**Danio rerio gpx1a, Glutathione peroxidase**

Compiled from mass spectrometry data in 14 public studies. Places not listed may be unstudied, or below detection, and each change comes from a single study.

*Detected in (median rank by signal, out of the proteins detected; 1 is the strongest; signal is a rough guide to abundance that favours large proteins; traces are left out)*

- liver; no. 110 of 3000 (2 studies, 83 to 130)
- atrium; no. 370 of 5300 (1 study)
- ventricle; no. 420 of 5000 (1 study)
- heart; no. 260 of 1200 (1 study)
- eye; no. 330 of 1700 (2 studies, 270 to 390)
- heart ventricle; no. 240 of 440 (1 study)
- heart atrium; no. 390 of 830 (1 study)
- sperm; no. 1100 of 4700 (1 study)
- testis; no. 560 of 1100 (1 study)
- endothelial cells; no. 1200 of 2000 (1 study)
- gastrointestinal tract; no. 1100 of 1700 (1 study)
- larva; no. 2200 of 6000 (1 study)
- larval trunk; no. 2600 of 5700 (1 study)
- embryo; no. 3800 of 7700 (1 study)

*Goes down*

- whole eyes of adult zebrafish | bbs1 knockout vs wild type | 1.9-fold (n=4)

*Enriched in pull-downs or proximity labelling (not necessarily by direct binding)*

- BONCAT (DBCO-agarose click) pull-downs from whole zebrafish larvae | AHA-labeled (4 mM, 48 h) vs unlabeled control | 19-fold (n=3)